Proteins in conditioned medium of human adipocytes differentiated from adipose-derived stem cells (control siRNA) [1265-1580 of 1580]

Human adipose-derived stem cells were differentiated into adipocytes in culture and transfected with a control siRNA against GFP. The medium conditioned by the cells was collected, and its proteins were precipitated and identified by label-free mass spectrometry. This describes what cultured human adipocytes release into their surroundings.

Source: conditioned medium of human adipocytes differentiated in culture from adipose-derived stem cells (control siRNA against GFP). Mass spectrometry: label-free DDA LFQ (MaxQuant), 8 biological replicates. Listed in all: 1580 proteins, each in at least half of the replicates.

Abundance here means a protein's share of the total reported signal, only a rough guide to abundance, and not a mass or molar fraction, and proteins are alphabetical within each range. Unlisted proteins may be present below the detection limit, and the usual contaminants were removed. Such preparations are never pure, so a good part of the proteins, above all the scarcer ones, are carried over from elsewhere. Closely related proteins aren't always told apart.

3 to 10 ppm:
• ACAT1; annotated in: mitochondrion
• ACBD3; annotated in: Golgi and mitochondrion
• ACE; annotated in: cell membrane and cytoplasm
• ACOT7; annotated in: cytoplasm and cytosol
• ACP1; annotated in: cytoplasm
• ADAM15; annotated in: endomembrane system and cell junction
• AGO3; annotated in: cytoplasm and p-body
• AIDA
• AKR7A2/AKR7L; annotated in: mitochondrion and Golgi
• ALDH2; annotated in: mitochondrion
• ANGPT1; annotated in: secreted
• ANTXR1; annotated in: cell membrane and cell projection
• AP3D1; annotated in: cytoplasm and Golgi
• ARL6IP5; annotated in: endoplasmic reticulum and cell membrane
• ARMC10; annotated in: endoplasmic reticulum and mitochondrion
• ARMT1
• B3GNT9; annotated in: Golgi
• BROX; annotated in: nucleus
• BZW1
• C11orf68
• C1RL; annotated in: secreted
• CAST
• CCDC124; annotated in: cytoplasm and cytoskeleton
• CD276; annotated in: membrane
• CD46; annotated in: cytoplasmic vesicle and secretory vesicle
• CD63; annotated in: cell membrane and lysosome
• CEMIP; annotated in: nucleus and cytoplasm
• CLMP; annotated in: cell junction and tight junction
• CNPY4; annotated in: secreted
• COMMD9; annotated in: nucleus and cytoplasmic vesicle
• COPS7B; annotated in: cytoplasm and nucleus
• CRIM1; annotated in: secreted and cell membrane
• CTNNA1; annotated in: cytoplasm and cytoskeleton
• CUL1
• DDRGK1; annotated in: endoplasmic reticulum
• DDX6; annotated in: cytoplasm and p-body
• DLG1; annotated in: cell membrane and basolateral cell membrane
• DLST; annotated in: mitochondrion and nucleus
• DNAJC10; annotated in: endoplasmic reticulum
• DNM1L; annotated in: cytoplasm and cytosol
• DUT; annotated in: nucleus and mitochondrion
• DYNC1I2; annotated in: cytoplasm and cytoskeleton
• EFNA5; annotated in: cell membrane and membrane
• EIF2B1; annotated in: cytoplasm and cytosol
• EIF3G; annotated in: cytoplasm and nucleus
• EIF4E; annotated in: cytoplasm and p-body
• ELAVL1; annotated in: cytoplasm and nucleus
• ENAH; annotated in: cytoplasm and cytoskeleton
• EPDR1; annotated in: lysosome and secreted
• EPHB2; annotated in: cell membrane and cell projection
• FKBP14; annotated in: endoplasmic reticulum
• FUCA1; annotated in: lysosome
• FUT11; annotated in: endoplasmic reticulum
• GART
• GATD1; annotated in: secreted and early endosome
• GCLC
• GET3; annotated in: cytoplasm and endoplasmic reticulum
• GFUS
• GLTP; annotated in: cytoplasm
• GNAS; annotated in: cell membrane
• GSTM3; annotated in: cytoplasm
• HDDC3
• HDGFL3; annotated in: nucleus
• HINT2; annotated in: mitochondrion
• HNRNPH3; annotated in: nucleus
• HSDL2; annotated in: peroxisome and mitochondrion
• IFI30; annotated in: secreted and lysosome
• KARS1; annotated in: cytoplasm and cytosol
• KITLG; annotated in: cell membrane and cytoplasm
• KPNA3; annotated in: cytoplasm and nucleus
• LANCL1; annotated in: cytoplasm and cell membrane
• LRRC47
• LSM1; annotated in: cytoplasm and p-body
• LY96; annotated in: secreted and extracellular space
• MCEE; annotated in: mitochondrion
• MENT; annotated in: secreted
• MGAT5; annotated in: Golgi and secreted
• MME; annotated in: cell membrane
• MMP1; annotated in: secreted and extracellular space
• MRPL12; annotated in: mitochondrion
• MYG1; annotated in: nucleus and nucleoplasm
• NANS
• NASP; annotated in: cytoplasm and nucleus
• NHLRC3; annotated in: secreted
• NOMO1/NOMO3/NOMO2; annotated in: endoplasmic reticulum
• NOTCH3; annotated in: cell membrane and nucleus
• NRBP1; annotated in: cytoplasm and cell cortex
• NRDC; annotated in: mitochondrion and cell projection
• NT5DC1
• NTNG1; annotated in: cell membrane
• OPTN; annotated in: cytoplasm and perinuclear region
• OSMR; annotated in: membrane
• PAFAH1B3; annotated in: cytoplasm
• PCDH7; annotated in: cell membrane
• PDLIM5; annotated in: postsynaptic density and presynapse
• PEF1; annotated in: cytoplasm and endoplasmic reticulum
• PFDN4; annotated in: nucleus and cytoplasm
• PFDN6
• PGRMC1; annotated in: microsome membrane and smooth endoplasmic reticulum membrane
• PHGDH
• PHYHD1
• PLAU; annotated in: secreted
• PLPBP
• POFUT2; annotated in: endoplasmic reticulum and Golgi
• POGLUT1; annotated in: endoplasmic reticulum
• POLR2H; annotated in: nucleus and nucleolus
• PPIL3
• PPP2R2A/PPP2R2D
• PPP2R5D/PPP2R5C; annotated in: cytoplasm and nucleus
• PSMC2; annotated in: cytoplasm
• PSMC6; annotated in: cytoplasm and nucleus
• PSMD10; annotated in: cytoplasm and nucleus
• PSMF1; annotated in: cytoplasm and endoplasmic reticulum
• PSPC1; annotated in: nucleus and nucleolus
• PTPN23; annotated in: nucleus and cytoplasm
• RAD23A; annotated in: nucleus
• RANBP1
• RAP1A/RAP1B/RAP1BL; annotated in: cell membrane and cytoplasm
• RBBP7; annotated in: nucleus
• REN; annotated in: secreted and membrane
• ROBO1; annotated in: cell membrane and cell projection
• RPL30; annotated in: cytoplasm
• RPRD1B; annotated in: nucleus
• RPS20; annotated in: cytoplasm
• RPS4X; annotated in: cytoplasm and nucleus
• S100A9; annotated in: secreted and cytoplasm
• SEC24D; annotated in: cytoplasmic vesicle and copii-coated vesicle membrane
• SELENOP; annotated in: secreted
• SF1; annotated in: nucleus
• SF3B1; annotated in: nucleus
• SH3PXD2A; annotated in: cytoplasm and cell projection
• SIRPB1/SIRPA; annotated in: membrane
• SLC38A10; annotated in: membrane
• SNX1; annotated in: endosome membrane and Golgi
• SNX3; annotated in: early endosome and cytoplasmic vesicle
• SORT1; annotated in: Golgi and endosome membrane
• SPRYD4
• STIP1; annotated in: cytoplasm and nucleus
• SUPT16H; annotated in: nucleus and chromosome
• SWAP70; annotated in: cytoplasm and cell membrane
• TGFB2; annotated in: secreted and extracellular space
• TKFC
• TMA7
• TMED4; annotated in: endoplasmic reticulum
• TMOD3; annotated in: cytoplasm and cytoskeleton
• TOM1L2
• TOR1AIP1; annotated in: nucleus
• TRIP10; annotated in: cytoplasm and cytoskeleton
• TUBB3; annotated in: cytoplasm and cytoskeleton
• TUBB4B; annotated in: cytoplasm and cytoskeleton
• TYMP
• TYRO3; annotated in: cell membrane
• UBA3
• UFD1; annotated in: nucleus and cytoplasm
• VAMP7; annotated in: cytoplasmic vesicle and secretory vesicle membrane
• VASP; annotated in: cytoplasm and cytoskeleton
• VBP1; annotated in: cytoplasm and nucleus

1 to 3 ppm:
• ABHD10; annotated in: mitochondrion
• ACACA; annotated in: cytoplasm and cytosol
• ACO2; annotated in: mitochondrion
• ADAMTS8; annotated in: secreted and extracellular space
• ADRM1; annotated in: cytoplasm and nucleus
• ADSL
• ALDH7A1; annotated in: cytoplasm and cytosol
• AMDHD2
• AMPD2
• ANGPTL1; annotated in: secreted
• ANK2; annotated in: cytoplasm and cytoskeleton
• AOX1; annotated in: cytoplasm
• AP1S1; annotated in: Golgi and cytoplasmic vesicle membrane
• AP3M1; annotated in: Golgi and cytoplasmic vesicle membrane
• ARL3; annotated in: Golgi and cytoplasm
• ATIC; annotated in: cytoplasm and cytosol
• ATP6V1C1; annotated in: cytoplasmic vesicle and secretory vesicle
• BANF1; annotated in: nucleus and chromosome
• BAX; annotated in: mitochondrion and cytoplasm
• BZW2; annotated in: cytoplasm
• CA12; annotated in: membrane and cell membrane
• CA3; annotated in: cytoplasm
• CARM1; annotated in: nucleus and cytoplasm
• CASK; annotated in: nucleus and cytoplasm
• CASP6/CASP3; annotated in: cytoplasm and nucleus
• CCN5; annotated in: secreted
• CDH13; annotated in: cell membrane and cytoplasm
• CDKN2A/CDKN2B; annotated in: cytoplasm and nucleus
• CDV3; annotated in: cytoplasm
• CES2; annotated in: endoplasmic reticulum
• CHKB
• CHMP3; annotated in: cytoplasm and cytosol
• CPSF6; annotated in: nucleus and nucleoplasm
• CRLF1; annotated in: secreted
• CRYAB; annotated in: cytoplasm and nucleus
• CUL4B/CUL4A; annotated in: cytoplasm and nucleus
• DCTN3; annotated in: cytoplasm and cytoskeleton
• DDB2; annotated in: nucleus and chromosome
• DDI2; annotated in: cytoplasm and cytosol
• DR1; annotated in: nucleus
• DSP; annotated in: cell junction and desmosome
• EEF1E1; annotated in: cytoplasm and cytosol
• EIF1AX/EIF1AY; annotated in: cytoplasm
• EIF3E; annotated in: cytoplasm and nucleus
• EIF3I; annotated in: cytoplasm
• EIF5; annotated in: cytoplasm
• EPS15; annotated in: cytoplasm and cell membrane
• ETHE1; annotated in: cytoplasm and nucleus
• FARSA; annotated in: cytoplasm
• FCN1; annotated in: secreted and cell membrane
• GDF11; annotated in: secreted
• GGACT
• GMPR2
• GRPEL1; annotated in: mitochondrion
• H2AZ2/H2AZ1; annotated in: nucleus and chromosome
• HIKESHI; annotated in: cytoplasm and cytosol
• HNRNPDL; annotated in: nucleus and cytoplasm
• HNRNPUL2; annotated in: nucleus
• HSPA2; annotated in: cytoplasm and cytoskeleton
• HSPBP1
• HUWE1; annotated in: cytoplasm and nucleus
• IARS1; annotated in: cytoplasm and cytosol
• IDE; annotated in: cytoplasm and cytosol
• IDUA; annotated in: lysosome
• ISOC2; annotated in: cytoplasm and nucleus
• ISYNA1; annotated in: cytoplasm
• JMJD8; annotated in: endoplasmic reticulum and cytoplasm
• KRT7; annotated in: cytoplasm
• KYAT3
• LARP1/LARP1B; annotated in: cytoplasm and cytoplasmic granule
• LIPE; annotated in: cell membrane and membrane
• LMAN1; annotated in: endoplasmic reticulum and Golgi
• LONP1; annotated in: mitochondrion
• LRPAP1; annotated in: rough endoplasmic reticulum lumen and endoplasmic reticulum
• LYPLA1; annotated in: cytoplasm and cell membrane
• MAN2C1; annotated in: cytoplasm
• MGAT4B; annotated in: Golgi
• MIA3; annotated in: endoplasmic reticulum
• MMUT; annotated in: mitochondrion and cytoplasm
• MOCS2; annotated in: cytoplasm and cytosol
• MPST; annotated in: cytoplasm and mitochondrion
• NARS1; annotated in: cytoplasm
• NDUFA8; annotated in: mitochondrion
• NIBAN1; annotated in: cytoplasm and membrane
• NOTCH2; annotated in: cell membrane and nucleus
• NUDT3; annotated in: cytoplasm and nucleus
• OLFML2A; annotated in: secreted
• OPLAH; annotated in: cytoplasm and cytosol
• ORM2; annotated in: secreted
• P3H4; annotated in: endoplasmic reticulum
• PCK2; annotated in: mitochondrion
• PEX19; annotated in: cytoplasm and peroxisome
• PFAS; annotated in: cytoplasm
• PIR; annotated in: nucleus and cytoplasm
• PLCB3; annotated in: cytoplasm and membrane
• PPP1R12A; annotated in: cytoplasm and cytoskeleton
• PPP6C; annotated in: mitochondrion and cytoplasm
• PREPL; annotated in: cytoplasm and cytosol
• PRXL2A; annotated in: cytoplasm and secreted
• PSMC1; annotated in: cytoplasm and nucleus
• PTN; annotated in: secreted
• PTRHD1
• PUDP
• PVR; annotated in: cell membrane and secreted
• RAB10; annotated in: cytoplasmic vesicle membrane and Golgi
• RANBP3; annotated in: cytoplasm and nucleus
• REEP6; annotated in: endoplasmic reticulum and cytoplasmic vesicle
• RFTN1; annotated in: cell membrane and cytoplasm
• RPA1; annotated in: nucleus and pml body
• RPL5; annotated in: cytoplasm and nucleus
• RPS15A; annotated in: cytoplasm and nucleus
• RPS2; annotated in: cytoplasm and nucleus
• RPS3A; annotated in: cytoplasm and nucleus
• RRM2B; annotated in: cytoplasm and nucleus
• SELENOF; annotated in: endoplasmic reticulum
• SEMA3A; annotated in: secreted
• SEMA3D; annotated in: secreted
• SERPINA3; annotated in: secreted
• SERPINB2; annotated in: cytoplasm and secreted
• SKIC8; annotated in: nucleus and cytoplasm
• SMARCC2; annotated in: nucleus
• SMYD5; annotated in: cytoplasm
• SNRNP200; annotated in: nucleus
• SNX9; annotated in: cytoplasmic vesicle membrane and cell membrane
• SSB; annotated in: nucleus
• STAM; annotated in: cytoplasm and early endosome membrane
• STAT3; annotated in: cytoplasm and nucleus
• STAT5A/STAT5B; annotated in: cytoplasm and nucleus
• STK24/STK26; annotated in: cytoplasm and nucleus
• SUOX; annotated in: mitochondrion
• SUPT5H; annotated in: nucleus
• TCN2; annotated in: secreted
• TFRC; annotated in: cell membrane and melanosome
• THUMPD1
• TMEM106B; annotated in: late endosome membrane and lysosome
• TMEM132C; annotated in: membrane
• TPP2; annotated in: cytoplasm and nucleus
• TSKU; annotated in: secreted
• TTC38
• VPS13C; annotated in: mitochondrion and lipid droplet
• WDR5; annotated in: nucleus
• XXYLT1; annotated in: endoplasmic reticulum
• XYLT2; annotated in: Golgi and secreted

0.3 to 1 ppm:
• ATL3; annotated in: endoplasmic reticulum
• BAG3; annotated in: nucleus and cytoplasm
• BPHL; annotated in: mitochondrion
• HMGCL; annotated in: mitochondrion and peroxisome
• KLB; annotated in: cell membrane
• LAMTOR2; annotated in: late endosome membrane and lysosome
• MRRF; annotated in: mitochondrion
• POGLUT2; annotated in: endoplasmic reticulum
• RIC8A; annotated in: cytoplasm and cell cortex
• SEC24A; annotated in: cytoplasmic vesicle and copii-coated vesicle membrane
• TMEM132A; annotated in: Golgi and endoplasmic reticulum
• TRIM25; annotated in: cytoplasm and stress granule
• TSG101; annotated in: cytoplasm and early endosome membrane
• USP39; annotated in: nucleus
• ZC3H4; annotated in: chromosome

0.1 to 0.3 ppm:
• IARS2; annotated in: mitochondrion